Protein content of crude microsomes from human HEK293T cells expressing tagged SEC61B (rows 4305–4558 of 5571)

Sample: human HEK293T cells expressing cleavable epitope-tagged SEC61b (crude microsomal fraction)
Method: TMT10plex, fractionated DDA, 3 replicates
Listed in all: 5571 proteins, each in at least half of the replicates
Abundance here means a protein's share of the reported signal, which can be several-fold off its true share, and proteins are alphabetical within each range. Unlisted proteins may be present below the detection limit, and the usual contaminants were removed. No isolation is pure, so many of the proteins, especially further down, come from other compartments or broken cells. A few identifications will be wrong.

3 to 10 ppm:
gene	protein	known location
AARSD1	Alanyl-tRNA editing protein Aarsd1	cytoplasm
AFF4	AF4/FMR2 family member 4	nucleus and chromosome
AIF1L	Allograft inflammatory factor 1-like	cytoplasm and cytoskeleton
AIG1	Androgen-induced gene 1 protein	cell membrane
AKT1S1	Proline-rich AKT1 substrate 1	cytoplasm and cytosol
ALKBH4	Alpha-ketoglutarate-dependent dioxygenase alkB homolog 4	cytoplasm and nucleus
ANKRD49	Ankyrin repeat domain-containing protein 49	nucleus
ANXA1	Annexin A1	nucleus and cytoplasm
AP1G2	AP-1 complex subunit gamma-like 2	Golgi and cytoplasmic vesicle membrane
AP2S1	AP-2 complex subunit sigma	cell membrane and membrane
APPL1	DCC-interacting protein 13-alpha	early endosome membrane and nucleus
ARG2	Arginase-2, mitochondrial	mitochondrion
ARIH2	E3 ubiquitin-protein ligase ARIH2	nucleus and cytoplasm
ARK2N	Protein ARK2N	nucleus
ARL8A	ADP-ribosylation factor-like protein 8A	late endosome membrane and lysosome
ASH1L	Histone-lysine N-methyltransferase ASH1L	nucleus and cell junction
ATF6B	Cyclic AMP-dependent transcription factor ATF-6 beta	endoplasmic reticulum and nucleus
ATG16L1	Autophagy-related protein 16-1	cytoplasm and preautophagosomal structure membrane
ATG2B	Autophagy-related protein 2 homolog B	preautophagosomal structure membrane and lipid droplet
ATG5	Autophagy protein 5	cytoplasm and preautophagosomal structure membrane
BCL2L13	Bcl-2-like protein 13	mitochondrion and nucleus
BDP1	Transcription factor TFIIIB component B'' homolog	nucleus
BID	BH3-interacting domain death agonist	cytoplasm and mitochondrion
BLTP3B	Bridge-like lipid transfer protein family member 3B	cytoplasm and cytosol
BMPR2	Bone morphogenetic protein receptor type-2	cell membrane
BRD1	Bromodomain-containing protein 1	nucleus and chromosome
BRD8	Bromodomain-containing protein 8	nucleus
BTAF1	TATA-binding protein-associated factor 172	nucleus
BTN2A1	Butyrophilin subfamily 2 member A1	membrane
CASP6	Caspase-6	cytoplasm and nucleus
CCDC77	Coiled-coil domain-containing protein 77	
CDCA8	Borealin	nucleus and nucleolus
CENPH	Centromere protein H	nucleus and chromosome
CENPT	Centromere protein T	nucleus and chromosome
CEP192	Centrosomal protein of 192 kDa	cytoplasm and cytoskeleton
CEP85	Centrosomal protein of 85 kDa	cytoplasm and cytoskeleton
CETN3	Centrin-3	cytoplasm and cytoskeleton
CHMP2A	Charged multivesicular body protein 2a	late endosome membrane and nucleus
CMPK1	UMP-CMP kinase	nucleus and cytoplasm
CMTM4	CKLF-like MARVEL transmembrane domain-containing protein 4	membrane
CNOT10	CCR4-NOT transcription complex subunit 10	cytoplasm and nucleus
CNOT2	CCR4-NOT transcription complex subunit 2	cytoplasm and nucleus
CNTRL	Centriolin	cytoplasm and cytoskeleton
COA1	Cytochrome c oxidase assembly factor 1 homolog	mitochondrion
COL4A2	Collagen alpha-2(IV) chain	secreted and extracellular space
COMMD9	COMM domain-containing protein 9	nucleus and cytoplasmic vesicle
COX7A2	Cytochrome c oxidase subunit 7A2, mitochondrial	mitochondrion
CPE	Carboxypeptidase E	cytoplasmic vesicle and secretory vesicle
CSTB	Cystatin-B	cytoplasm and nucleus
CUL9	Cullin-9	cytoplasm
CWF19L1	CWF19-like protein 1	
CXADR	Coxsackievirus and adenovirus receptor	cell membrane and basolateral cell membrane
DCAF5	DDB1- and CUL4-associated factor 5	
DHRS11	Dehydrogenase/reductase SDR family member 11	secreted
DROSHA	Ribonuclease 3	nucleus and nucleolus
DUS2	tRNA-dihydrouridine(20) synthase [NAD(P)+]-like	cytoplasm and endoplasmic reticulum
DUSP23	Dual specificity protein phosphatase 23	cytoplasm and cytosol
ELOA	Elongin-A	nucleus
ERCC6	DNA excision repair protein ERCC-6	nucleus and chromosome
ESPL1	Separin	cytoplasm and nucleus
EXOSC5	Exosome complex component RRP46	nucleus and nucleolus
FAM117B	Protein FAM117B	
FAM241A	Uncharacterized protein FAM241A	membrane
FAM83D	Protein FAM83D	cytoplasm and cytoskeleton
FAT4	Protocadherin Fat 4	membrane
FBXO22	F-box only protein 22	cytoplasm and nucleus
FECH	Ferrochelatase, mitochondrial	mitochondrion
FIBP	Acidic fibroblast growth factor intracellular-binding protein	nucleus and endomembrane system
FIP1L1	Pre-mRNA 3'-end-processing factor FIP1	nucleus
FLYWCH2	FLYWCH family member 2	
FOXO3	Forkhead box protein O3	cytoplasm and cytosol
GDAP1	Ganglioside-induced differentiation-associated protein 1	mitochondrion and cytoplasm
GFPT2	Glutamine--fructose-6-phosphate aminotransferase [isomerizing] 2	
GNE	Bifunctional UDP-N-acetylglucosamine 2-epimerase/N-acetylmannosamine kinase	cytoplasm and cytosol
GPR108	Protein GPR108	Golgi
GTF2H1	General transcription factor IIH subunit 1	nucleus
GTPBP2	GTP-binding protein 2	
GULP1	PTB domain-containing engulfment adapter protein 1	cytoplasm
HEBP1	Heme-binding protein 1	cytoplasm
HERPUD1	Homocysteine-responsive endoplasmic reticulum-resident ubiquitin-like domain member 1 protein	endoplasmic reticulum
HMGA2	High mobility group protein HMGI-C	nucleus
HOXB9	Homeobox protein Hox-B9	nucleus
HSF2	Heat shock factor protein 2	cytoplasm and nucleus
HSPBP1	Hsp70-binding protein 1	
IDH3G	Isocitrate dehydrogenase [NAD] subunit gamma, mitochondrial	mitochondrion
ING1	Inhibitor of growth protein 1	nucleus
INPP5K	Inositol polyphosphate 5-phosphatase K	endoplasmic reticulum and cytoplasm
INTS14	Integrator complex subunit 14	nucleus
ITGA4	Integrin alpha-4	membrane
ITPRIP	Inositol 1,4,5-trisphosphate receptor-interacting protein	cell membrane and nucleus
JADE1	Protein Jade-1	nucleus and chromosome
JPT2	Jupiter microtubule associated homolog 2	cytoplasm and nucleus
KIF20A	Kinesin-like protein KIF20A	Golgi and cytoplasm
KMT2D	Histone-lysine N-methyltransferase 2D	nucleus
LATS1	Serine/threonine-protein kinase LATS1	cytoplasm and cytoskeleton
LGALS1	Galectin-1	secreted and extracellular space
LMO7	LIM domain only protein 7	
LMTK2	Serine/threonine-protein kinase LMTK2	membrane
LPCAT3	Lysophospholipid acyltransferase 5	endoplasmic reticulum
MAGI3	Membrane-associated guanylate kinase, WW and PDZ domain-containing protein 3	cell membrane and cell junction
MANEAL	Glycoprotein endo-alpha-1,2-mannosidase-like protein	Golgi
MAP2K7	Dual specificity mitogen-activated protein kinase kinase 7	nucleus and cytoplasm
MAP3K1	Mitogen-activated protein kinase kinase kinase 1	
MAP3K7	Mitogen-activated protein kinase kinase kinase 7	cytoplasm and cell membrane
MAX	Protein max	nucleus and cell projection
MBD4	Methyl-CpG-binding domain protein 4	nucleus
MECOM	Histone-lysine N-methyltransferase MECOM	nucleus and cytoplasm
METTL16	RNA N(6)-adenosine-methyltransferase METTL16	nucleus and cytoplasm
MEX3A	RNA-binding protein MEX3A	cytoplasm and nucleus
MITF	Microphthalmia-associated transcription factor	nucleus and cytoplasm
MLYCD	Malonyl-CoA decarboxylase, mitochondrial	cytoplasm and mitochondrion
MORC2	ATPase MORC2	nucleus and cytoplasm
MORC3	MORC family CW-type zinc finger protein 3	nucleus and nucleoplasm
MOSPD2	Motile sperm domain-containing protein 2	endoplasmic reticulum
MPG	DNA-3-methyladenine glycosylase	cytoplasm and mitochondrion
MPHOSPH8	M-phase phosphoprotein 8	nucleus and chromosome
MPP7	MAGUK p55 subfamily member 7	membrane and lateral cell membrane
MRM3	rRNA methyltransferase 3, mitochondrial	mitochondrion
MRPL30	Large ribosomal subunit protein uL30m	mitochondrion
MRPS33	Small ribosomal subunit protein mS33	mitochondrion
MRPS34	Small ribosomal subunit protein mS34	mitochondrion
MTMR4	Phosphatidylinositol-3,5-bisphosphate 3-phosphatase MTMR4	early endosome membrane and recycling endosome membrane
MTRF1	Peptide chain release factor 1, mitochondrial	mitochondrion
MTUS1	Microtubule-associated tumor suppressor 1	mitochondrion and Golgi
N4BP1	NEDD4-binding protein 1	cytoplasm and cytosol
NAGK	N-acetyl-D-glucosamine kinase	
NAGLU	Alpha-N-acetylglucosaminidase	lysosome
NDEL1	Nuclear distribution protein nudE-like 1	cytoplasm and cytoskeleton
NDUFAF1	Complex I intermediate-associated protein 30, mitochondrial	mitochondrion
NEO1	Neogenin	cell membrane
NF2	Merlin	cell projection and filopodium membrane
NT5C3A	Cytosolic 5'-nucleotidase 3A	cytoplasm and endoplasmic reticulum
NT5DC2	5'-nucleotidase domain-containing protein 2	cytoplasm
NT5DC3	5'-nucleotidase domain-containing protein 3	
NUDT16	U8 snoRNA-decapping enzyme	nucleus and nucleoplasm
NUDT2	Bis(5'-nucleosyl)-tetraphosphatase [asymmetrical]	
NUDT4B	Diphosphoinositol polyphosphate phosphohydrolase NUDT4B	cytoplasm
NXN	Nucleoredoxin	cytoplasm and cytosol
ODF2L	Protein BCAP	cytoplasm and cytoskeleton
ORC2	Origin recognition complex subunit 2	nucleus
OSGEP	tRNA N6-adenosine threonylcarbamoyltransferase	cytoplasm and nucleus
OTUD3	OTU domain-containing protein 3	cytoplasm and nucleus
OTULIN	Ubiquitin thioesterase otulin	cytoplasm
PANK1	Pantothenate kinase 1	cytoplasm and nucleus
PARG	Poly(ADP-ribose) glycohydrolase	nucleus and cytoplasm
PATJ	InaD-like protein	cell junction and tight junction
PCDHGA11	Protocadherin gamma-A11	cell membrane
PCF11	Pre-mRNA cleavage complex 2 protein Pcf11	nucleus
PDLIM7	PDZ and LIM domain protein 7	cytoplasm and cytoskeleton
PHF8	Histone lysine demethylase PHF8	nucleus and nucleolus
PHKA1	Phosphorylase b kinase regulatory subunit alpha, skeletal muscle isoform	cell membrane
PIGO	GPI ethanolamine phosphate transferase 3, catalytic subunit	endoplasmic reticulum
PIK3C3	Phosphatidylinositol 3-kinase catalytic subunit type 3	midbody and late endosome
PIKFYVE	1-phosphatidylinositol 3-phosphate 5-kinase	endosome membrane and early endosome membrane
PKP4	Plakophilin-4	cell junction and desmosome
PLD2	Phospholipase D2	cell membrane
PLTP	Phospholipid transfer protein	secreted and nucleus
PLXNA3	Plexin-A3	cell membrane
PM20D2	Xaa-Arg dipeptidase	
POMK	Protein O-mannose kinase	endoplasmic reticulum
POP7	Ribonuclease P protein subunit p20	nucleus and nucleolus
PPP6R1	Serine/threonine-protein phosphatase 6 regulatory subunit 1	cytoplasm
PRIM2	DNA primase large subunit	
PRKCI	Protein kinase C iota type	cytoplasm and membrane
PRKD2	Serine/threonine-protein kinase D2	cytoplasm and cell membrane
PSMF1	Proteasome inhibitor PI31 subunit	cytoplasm and endoplasmic reticulum
PTK2	Focal adhesion kinase 1	cell junction and focal adhesion
QRICH1	Transcriptional regulator QRICH1	nucleus and cytoplasm
QTRT1	Queuine tRNA-ribosyltransferase catalytic subunit 1	cytoplasm and mitochondrion
QTRT2	Queuine tRNA-ribosyltransferase accessory subunit 2	cytoplasm and mitochondrion
RAB31	Ras-related protein Rab-31	Golgi and early endosome
RABGAP1L	Rab GTPase-activating protein 1-like	cytoplasmic vesicle and early endosome
RAD54L2	Helicase ARIP4	nucleus
RALBP1	RalA-binding protein 1	cell membrane and cytoplasm
RALGPS2	Ras-specific guanine nucleotide-releasing factor RalGPS2	cytoplasm and cell membrane
RBM41	RNA-binding protein 41	
RBMS1	RNA-binding motif, single-stranded-interacting protein 1	nucleus
RC3H2	Roquin-2	cytoplasm and p-body
RCOR3	REST corepressor 3	nucleus
REXO2	Oligoribonuclease, mitochondrial	mitochondrion and cytoplasm
RFC2	Replication factor C subunit 2	nucleus
RMND5A	E3 ubiquitin-protein transferase RMND5A	nucleus and nucleoplasm
RNF10	E3 ubiquitin-protein ligase RNF10	cytoplasm and nucleus
RNF170	E3 ubiquitin-protein ligase RNF170	endoplasmic reticulum
RNGTT	mRNA-capping enzyme	nucleus
RPGR	X-linked retinitis pigmentosa GTPase regulator	cytoplasm and cytoskeleton
RPP14	Ribonuclease P protein subunit p14	nucleus and nucleolus
RRP36	Ribosomal RNA processing protein 36 homolog	nucleus and nucleolus
RSBN1	Lysine-specific demethylase 9	nucleus
RSL24D1	Probable ribosome biogenesis protein RLP24	nucleus and nucleolus
RUFY3	Protein RUFY3	cytoplasm and endomembrane system
SCD5	Stearoyl-CoA desaturase 5	endoplasmic reticulum
SEMA3E	Semaphorin-3E	secreted
SENP2	Sentrin-specific protease 2	nucleus and nuclear pore complex
SERINC1	Serine incorporator 1	endoplasmic reticulum
SIK3	Serine/threonine-protein kinase SIK3	cytoplasm
SLC1A3	Excitatory amino acid transporter 1	cell membrane
SLC35E1	Solute carrier family 35 member E1	membrane
SMG8	Nonsense-mediated mRNA decay factor SMG8	
SMG9	Nonsense-mediated mRNA decay factor SMG9	
SMTN	Smoothelin	cytoplasm and cytoskeleton
SMYD5	Protein-lysine N-trimethyltransferase SMYD5	cytoplasm
SNX9	Sorting nexin-9	cytoplasmic vesicle membrane and cell membrane
SOWAHC	Ankyrin repeat domain-containing protein SOWAHC	
SPNS1	Protein spinster homolog 1	lysosome and mitochondrion
SPRY1	Protein sprouty homolog 1	cytoplasm and membrane
SPRYD4	SPRY domain-containing protein 4	
SRP19	Signal recognition particle 19 kDa protein	cytoplasm and nucleus
STAM	Signal transducing adapter molecule 1	cytoplasm and early endosome membrane
STAT5B	Signal transducer and activator of transcription 5B	cytoplasm and nucleus
SUDS3	Sin3 histone deacetylase corepressor complex component SDS3	nucleus
TAF5	Transcription initiation factor TFIID subunit 5	nucleus
TANGO6	Transport and Golgi organization protein 6 homolog	membrane
TBC1D5	TBC1 domain family member 5	endosome membrane and cytoplasmic vesicle
TBL1XR1	F-box-like/WD repeat-containing protein TBL1XR1	nucleus
TBP	TATA-box-binding protein	nucleus
TDP1	Tyrosyl-DNA phosphodiesterase 1	nucleus and cytoplasm
TERF1	Telomeric repeat-binding factor 1	nucleus and cytoplasm
TERF2IP	Telomeric repeat-binding factor 2-interacting protein 1	nucleus and cytoplasm
TFB1M	Dimethyladenosine transferase 1, mitochondrial	mitochondrion
TGS1	Trimethylguanosine synthase	cytoplasm and nucleus
THUMPD3	tRNA (guanine(6)-N(2))-methyltransferase THUMP3	cytoplasm
TIGD1	Tigger transposable element-derived protein 1	nucleus
TIMM50	Mitochondrial import inner membrane translocase subunit TIM50	mitochondrion and nucleus
TIPIN	TIMELESS-interacting protein	cytoplasm and nucleus
TMEM59	Transmembrane protein 59	late endosome membrane and lysosome
TPCN1	Two pore channel protein 1	lysosome and endosome membrane
TRMT5	tRNA (guanine(37)-N(1))-methyltransferase	mitochondrion and nucleus
TSSC4	U5 small nuclear ribonucleoprotein TSSC4	nucleus and cytoplasm
TTC21B	Tetratricopeptide repeat protein 21B	cytoplasm and cytoskeleton
TTC38	Tetratricopeptide repeat protein 38	
TTI1	TELO2-interacting protein 1 homolog	cytoplasm
TUBGCP5	Gamma-tubulin complex component 5	cytoplasm and cytoskeleton
TXNL4B	Thioredoxin-like protein 4B	nucleus
TXNRD2	Thioredoxin reductase 2, mitochondrial	mitochondrion
UBAC1	Ubiquitin-associated domain-containing protein 1	cytoplasm
UBAP2	Ubiquitin-associated protein 2	nucleus and chromosome
UBE2C	Ubiquitin-conjugating enzyme E2 C	
UBE2I	SUMO-conjugating enzyme UBC9	nucleus and cytoplasm
UBFD1	Ubiquitin domain-containing protein UBFD1	
USP8	Ubiquitin carboxyl-terminal hydrolase 8	cytoplasm and nucleus
WASF1	Actin-binding protein WASF1	cytoplasm and cytoskeleton
WDR59	GATOR2 complex protein WDR59	lysosome
WIZ	Protein Wiz	nucleus
YOD1	Ubiquitin thioesterase OTU1	cytoplasm
ZC3H7B	Zinc finger CCCH domain-containing protein 7B	nucleus
ZCCHC14	Zinc finger CCHC domain-containing protein 14	
ZDHHC13	Palmitoyltransferase ZDHHC13	Golgi and cytoplasmic vesicle membrane
ZEB1	Zinc finger E-box-binding homeobox 1	nucleus
ZHX2	Zinc fingers and homeoboxes protein 2	nucleus
ZKSCAN1	Zinc finger protein with KRAB and SCAN domains 1	nucleus
ZNF408	Zinc finger protein 408	nucleus
ZNF644	Zinc finger protein 644	nucleus
ZNF696	Zinc finger protein 696	nucleus